MRPS18A – Mitochondrial ribosomal protein S18A in Gallus gallus

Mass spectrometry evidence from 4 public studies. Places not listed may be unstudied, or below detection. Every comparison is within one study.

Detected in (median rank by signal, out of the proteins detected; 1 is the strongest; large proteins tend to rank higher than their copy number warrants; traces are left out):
DT40 cells	#2200 of 4100 (1 study)
liver	#2900 of 5300 (1 study)
chondrogenic micromass culture	#3700 of 5900 (1 study)

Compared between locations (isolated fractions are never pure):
migrasomes (trypsin) vs cell body, in Gallus gallus embryo cells: 2.3x higher (n=2)